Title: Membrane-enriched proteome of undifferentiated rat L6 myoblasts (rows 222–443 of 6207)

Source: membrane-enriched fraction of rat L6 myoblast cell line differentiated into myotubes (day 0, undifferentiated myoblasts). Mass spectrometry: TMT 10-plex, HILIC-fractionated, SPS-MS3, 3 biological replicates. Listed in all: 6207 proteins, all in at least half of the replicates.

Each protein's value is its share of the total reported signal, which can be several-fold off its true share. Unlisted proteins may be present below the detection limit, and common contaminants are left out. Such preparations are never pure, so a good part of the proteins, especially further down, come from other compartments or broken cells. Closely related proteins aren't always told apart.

Abcd3 (Isoform of P16970, ATP-binding cassette sub-family D member 3): 0.074%; Uqcrc2 (Cytochrome b-c1 complex subunit 2, mitochondrial): 0.074%; Ndufs1 (NADH-ubiquinone oxidoreductase 75 kDa subunit, mitochondrial): 0.073%; Tm9sf2 (Transmembrane 9 superfamily member 2): 0.073%; Tomm70 (Mitochondrial import receptor subunit TOM70): 0.073%; Pdia4 (Isoform of P38659, Protein disulfide-isomerase A4): 0.073%; G3bp1 (Protein G3bp1): 0.072%; Xpo1 (Exportin-1): 0.072%; Cald1 (Isoform of Q62736, Caldesmon 1, isoform CRA_b): 0.072%; Tor1aip1 (Isoform of Q5PQX1, Torsin A interacting protein 1, isoform CRA_b): 0.071%; Cdh13 (Cadherin 13): 0.071%; Sgpl1 (Sphingosine-1-phosphate lyase 1): 0.071%; Hnrnpm (Isoform of Q62826, Heterogeneous nuclear ribonucleoprotein M): 0.071%; Anxa2 (Annexin A2): 0.071%; Copb1 (Coatomer subunit beta): 0.07%; Tmtc3 (Protein Tmtc3): 0.07%; Mlec (Isoform of Q5FVQ4, Malectin): 0.07%; Cct4 (T-complex protein 1 subunit delta): 0.07%; Ano6 (Anoctamin): 0.07%; Atad3a (ATPase family AAA domain-containing protein 3A): 0.07%; Epha2 (Eph receptor A2 (Predicted)): 0.07%; Maoa (Isoform of P21396, Amine oxidase [flavin-containing]): 0.07%; Trip12 (Isoform of F1LP64, E3 ubiquitin-protein ligase TRIP12): 0.069%.
Hnrnpul2 (Protein Hnrnpul2): 0.068%; Atp5b (Isoform of P10719, ATP synthase subunit beta): 0.068%; Casc4 (Protein Casc4): 0.068%; Cd9 (CD9 antigen): 0.068%; Eno1 (phosphopyruvate hydratase): 0.068%; Prpf8 (Pre-mRNA processing factor 8, isoform CRA_a): 0.068%; Itga3 (Isoform of D3ZQM3, Integrin alpha 3 variant A): 0.067%; Dst (Protein Dst): 0.066%; Anxa6 (Isoform of P48037, Annexin): 0.066%; Prrc2a (Protein PRRC2A): 0.066%; Adgrl2 (Adhesion G protein-coupled receptor L2): 0.066%; Vps13c (Protein Vps13c): 0.066%; Antxr1 (Isoform of Q0PMD2, Anthrax toxin receptor 1): 0.066%; Adam17 (Isoform of Q9Z1K9, A disintegrin and metalloproteinase domain 17 (Tumor necrosis factor, alpha, converting enzyme), isoform CRA_a): 0.066%; Sec61a1 (Protein transport protein Sec61 subunit alpha isoform 1): 0.066%; Ppfibp1 (Protein Ppfibp1): 0.066%; Rpl26 (Isoform of P12749, 60S ribosomal protein L26): 0.066%; Itga11 (Protein Itga11): 0.066%; Letm1 (Mitochondrial proton/calcium exchanger protein): 0.066%; Cand1 (Cullin-associated NEDD8-dissociated protein 1): 0.066%; Rpl32 (Large ribosomal subunit protein eL32): 0.065%; Cd82 (CD82 antigen): 0.065%; Basp1 (Isoform of Q05175, Brain acid soluble protein 1): 0.065%.
Uqcrb (Cytochrome b-c1 complex subunit 7): 0.065%; Gsn (Gelsolin): 0.065%; Tecr (Very-long-chain enoyl-CoA reductase): 0.065%; Lmnb2 (Protein Lmnb2): 0.065%; Fscn1 (Fascin): 0.065%; Ahctf1 (Protein Ahctf1): 0.065%; Rps3 (Small ribosomal subunit protein uS3): 0.064%; Sec31a (Isoform of Q9Z2Q1, Protein transport protein Sec31A): 0.064%; Tln2 (Protein Tln2): 0.064%; Rps15 (Small ribosomal subunit protein uS19): 0.064%; Opa1 (Dynamin-like GTPase OPA1, mitochondrial): 0.064%; Man1b1 (Endoplasmic reticulum mannosyl-oligosaccharide 1,2-alpha-mannosidase): 0.064%; Marcks (Myristoylated alanine-rich C-kinase substrate): 0.064%; Tfrc (Transferrin receptor protein 1): 0.064%; Extl3 (Exostoses (Multiple)-like 3, isoform CRA_a): 0.063%; Rala (Ras-related protein Ral-A): 0.063%; Plp2 (Proteolipid protein 2): 0.063%; Ilf3 (Isoform of Q9JIL3, Interleukin enhancer-binding factor 3): 0.063%; Tomm40 (Isoform of Q75Q40, Mitochondrial import receptor subunit TOM40 homolog): 0.063%; Atp5pd (ATP synthase peripheral stalk subunit d, mitochondrial): 0.063%; RGD1565368 (Glyceraldehyde-3-phosphate dehydrogenase): 0.063%; Ctnnd1 (Catenin (Cadherin associated protein), delta 1 (Predicted), isoform CRA_a): 0.062%; Hnrnpa2b1 (Heterogeneous nuclear ribonucleoproteins A2/B1): 0.062%.
Gnai2 (Guanine nucleotide-binding protein G(i) subunit alpha-2): 0.062%; Glud1 (Glutamate dehydrogenase 1, mitochondrial): 0.062%; Scarf2 (Protein Scarf2): 0.062%; Mthfd1 (Isoform of P27653, C-1-tetrahydrofolate synthase, cytoplasmic): 0.062%; Dock7 (Protein Dock7): 0.061%; Anxa1 (Annexin A1): 0.061%; Mical2 ([F-actin]-monooxygenase MICAL2): 0.061%; Snrnp200 (U5 small nuclear ribonucleoprotein 200 kDa helicase): 0.061%; Syne3 (Protein Syne3): 0.061%; Ndufv1 (NADH dehydrogenase (Ubiquinone) flavoprotein 1): 0.061%; Pbxip1 (Pre-B-cell leukemia transcription factor-interacting protein 1): 0.061%; H2afy2 (Core histone macro-H2A): 0.061%; Acsl1 (Long-chain-fatty-acid--CoA ligase 1): 0.061%; Rps5 (Isoform of P24050, 40S ribosomal protein S5): 0.06%; Birc6 (Protein Birc6): 0.06%; Slc25a1 (Tricarboxylate transport protein, mitochondrial): 0.06%; Flot1 (Flotillin-1): 0.06%; H2afv (Histone H2A): 0.06%; Hk2 (Hexokinase-2): 0.06%; Erp44: 0.06%; Vapb (Vesicle-associated membrane protein-associated protein B): 0.06%; Usp9x (Protein Usp9x): 0.06%; Pdcd6ip (Programmed cell death 6-interacting protein): 0.06%.
Faf2 (Isoform of Q5BK32, FAS-associated factor 2): 0.06%; Rps9 (Small ribosomal subunit protein uS4): 0.06%; Cadm1 (Cell adhesion molecule 1): 0.06%; Ipo7 (Importin 7 (Predicted), isoform CRA_c): 0.06%; Mfn2 (Isoform of Q8R500, Protein LOC100911485): 0.059%; Sptlc2 (Serine palmitoyltransferase 2): 0.059%; Sel1l (Isoform of Q80Z70, Protein sel-1 homolog 1): 0.059%; Atp2c1 (Calcium-transporting ATPase type 2C member 1): 0.059%; Nup153 (Isoform of P49791, Nuclear pore complex protein Nup153): 0.059%; Abcc1 (Multidrug resistance-associated protein 1): 0.059%; Snrnp70 (Protein Snrnp70): 0.059%; Preb (Isoform of Q9WTV0, Prolactin regulatory element-binding protein): 0.059%; Arhgef2 (Isoform of Q5FVC2, Rho guanine nucleotide exchange factor 2): 0.059%; Pxdn (Protein Pxdn): 0.059%; Cox5b (Cytochrome c oxidase subunit 5B, mitochondrial): 0.058%; Ssb (Isoform of P38656, Lupus La protein homolog): 0.058%; Gpd2 (Glycerol-3-phosphate dehydrogenase, mitochondrial): 0.058%; Lrpprc (Isoform of Q5SGE0, Leucine-rich PPR motif-containing protein, mitochondrial): 0.058%; Phb1 (Prohibitin 1): 0.058%; Spag9 (Isoform of A0A0G2K6E8, Protein Spag9): 0.058%; Lsm14a (Lsm14a protein): 0.058%; Emilin1 (Elastin microfibril interfacer 1 (Predicted), isoform CRA_b): 0.058%; LOC103692171 (Isoform of O88941, Glucosidase 1): 0.058%.
Rab31 (Isoform of Q6GQP4, Ras-related protein Rab-31): 0.058%; Adam10 (Disintegrin and metalloproteinase domain-containing protein 10): 0.058%; Npr3 (Atrial natriuretic peptide receptor 3): 0.058%; Acad9 (Complex I assembly factor ACAD9, mitochondrial): 0.058%; Mcm5 (DNA helicase): 0.057%; Rpl17 (Isoform of P24049, 60S ribosomal protein L17): 0.057%; Slc7a5 (Large neutral amino acids transporter small subunit 1): 0.057%; Aifm1 (Apoptosis-inducing factor 1, mitochondrial): 0.057%; Tmem119 (Protein Tmem119): 0.057%; RGD1309079 (Isoform of D4A3J1, Protein RGD1309079): 0.056%; Cox4i1 (Cytochrome c oxidase subunit 4 isoform 1, mitochondrial): 0.056%; Sf3b1 (Protein Sf3b1): 0.056%; Eif4a1 (Eukaryotic translation initiation factor 4A1): 0.056%; Tmem109 (Voltage-gated monoatomic cation channel TMEM109): 0.056%; Fkbp8 (Peptidyl-prolyl cis-trans isomerase FKBP8): 0.056%; Dnajc11 (DnaJ (Hsp40) homolog, subfamily C, member 11): 0.056%; Sfpq (Protein Sfpq): 0.056%; Itga1 (Integrin alpha-1): 0.056%; Hnrnpl (Heterogeneous nuclear ribonucleoprotein L): 0.056%; Rras2 (Protein Rras2): 0.056%; Duox1 (Dual oxidase 1): 0.055%; Uggt1 (UDP-glucose:glycoprotein glucosyltransferase 1): 0.055%; Rap1b (Ras-related protein Rap-1b): 0.055%.
Samm50 (Sorting and assembly machinery component 50 homolog): 0.055%; Smarca5 (Protein Smarca5): 0.055%; Actr3 (Isoform of Q4V7C7, Actin-related protein 3): 0.055%; Nars (Protein Nars): 0.055%; Chsy1 (Carbohydrate (Chondroitin) synthase 1 (Predicted)): 0.055%; LOC100911576 (Isoform of G3V9R8, Heterogeneous nuclear ribonucleoprotein C): 0.055%; Idh2 (Isocitrate dehydrogenase [NADP], mitochondrial): 0.055%; M6pr (Cation-dependent mannose-6-phosphate receptor): 0.055%; Psmb5 (Isoform of P28075, Proteasome subunit beta type): 0.055%; Pdia6 (Isoform of Q63081, Protein disulfide-isomerase A6): 0.054%; Tmed9 (Transmembrane emp24 domain-containing protein 9): 0.054%; Mxra8 (Isoform of Q5XI43, Limitrin, isoform CRA_b): 0.054%; Axl (Receptor protein-tyrosine kinase): 0.054%; Ndufs2 (NADH dehydrogenase [ubiquinone] iron-sulfur protein 2, mitochondrial): 0.054%; Abca9 (Protein Abca9): 0.054%; Afg3l1 (Protein Afg3l1): 0.054%; Nedd4 (Isoform of Q62940, E3 ubiquitin-protein ligase NEDD4): 0.054%; Slc12a4 (Solute carrier family 12 member 4): 0.054%; Rab5c (Protein Rab5c): 0.053%; Cct7 (Protein Cct7): 0.053%; Ndufa7 (Ndufa7 protein): 0.053%; Phb2 (Prohibitin-2): 0.053%; Inf2 (Protein Inf2): 0.053%.
Hmox2 (Heme oxygenase 2): 0.053%; Tspan6 (Tetraspanin): 0.053%; Svil (Protein Svil): 0.053%; P4ha1 (Prolyl 4-hydroxylase subunit alpha-1): 0.053%; Hspb1 (Isoform of P42930, Heat shock 27kDa protein 1): 0.053%; Ddx3x (Protein Ddx3x): 0.052%; Bpnt2 (Golgi-resident adenosine 3',5'-bisphosphate 3'-phosphatase): 0.052%; Glipr2 (Protein Glipr2): 0.052%; Spcs2 (Protein Spcs2): 0.052%; Ybx3 (Y-box-binding protein 3): 0.052%; Ogdh (2-oxoglutarate dehydrogenase complex component E1): 0.052%; Agk (Protein Agk): 0.052%; Hpcal1 (Hippocalcin-like protein 1): 0.052%; Hnrnpul1 (Heterogeneous nuclear ribonucleoprotein U-like 1 (Predicted)): 0.052%; Hnrnpa1 (Heterogeneous nuclear ribonucleoprotein A1): 0.052%; Fat1 (Protein Fat1): 0.052%; Ap2a1 (Adaptor protein complex AP-2, alpha 1 subunit (Predicted)): 0.052%; Rab5b (Protein Rab5b): 0.051%; Cct5 (T-complex protein 1 subunit epsilon): 0.051%; Psmd1 (Isoform of O88761, 26S proteasome non-ATPase regulatory subunit 1): 0.051%; Ephb3 (Eph receptor B3 (Predicted)): 0.051%; Slc12a7 (Solute carrier family 12 member 7): 0.051%; Upf1 (Protein Upf1): 0.051%.
Stx4 (Syntaxin-4): 0.051%; Pabpc4 (Polyadenylate-binding protein): 0.051%; Tbl2 (Protein Tbl2): 0.051%; Rpl34 (Isoform of P11250, 60S ribosomal protein L34): 0.05%; Ptprs (Receptor-type tyrosine-protein phosphatase S): 0.05%; Ctnnb1 (Isoform of Q9WU82, Catenin (Cadherin associated protein), beta 1, isoform CRA_a): 0.05%; Mtor (Serine/threonine-protein kinase mTOR): 0.05%; Mcm7 (DNA helicase): 0.05%; Slc25a4 (ADP/ATP translocase 1): 0.05%; Scamp3 (Isoform of A0A0G2K5Q8, Protein Clk2): 0.05%; Trio (Triple functional domain protein): 0.05%; LOC689899 (Protein LOC689899): 0.049%; Afg3l2 (Protein Afg3l2): 0.049%; Macroh2a1 (Core histone macro-H2A.1): 0.049%; Ppp2r1a (Protein Ppp2r1a): 0.049%; Lnpep (Leucyl-cystinyl aminopeptidase): 0.049%; Slc25a12 (Electrogenic aspartate/glutamate antiporter SLC25A12, mitochondrial): 0.049%; Mia3 (Protein Mia3): 0.049%; Tagln (Isoform of P31232, Transgelin): 0.049%; Plod2 (Procollagen-lysine,2-oxoglutarate 5-dioxygenase 2): 0.049%; Cers5 (Longevity assurance homolog 5 (S. cerevisiae) (Predicted), isoform CRA_a): 0.049%; Dnmt1 (Isoform of Q9Z330, DNA (cytosine-5)-methyltransferase): 0.049%; Sfxn1 (Isoform of Q63965, Sideroflexin): 0.049%.
Capn2 (Calpain-2 catalytic subunit): 0.049%; Rps14 (Small ribosomal subunit protein uS11): 0.049%; AI314180 (Protein AI314180): 0.049%; Chpf2 (Protein Chpf2): 0.049%; Rpl10 (Large ribosomal subunit protein uL16): 0.049%; G3bp2 (GTPase activating protein (SH3 domain) binding protein 2): 0.049%; LOC681718 (Protein LOC681718): 0.049%; Ddr2 (Protein Ddr2): 0.049%; Igf1r (Insulin-like growth factor 1 receptor): 0.049%; Ext2 (Protein Ext2): 0.048%; Fndc3b (Protein Fndc3b): 0.048%; Stoml2 (Stomatin-like protein 2, mitochondrial): 0.048%; Hdlbp (Isoform of Q9Z1A6, High density lipoprotein binding protein (Vigilin)): 0.048%; Aco2 (Aconitate hydratase, mitochondrial): 0.048%; Notch2 (Isoform of Q9QW30, Neurogenic locus notch homolog protein 2): 0.048%.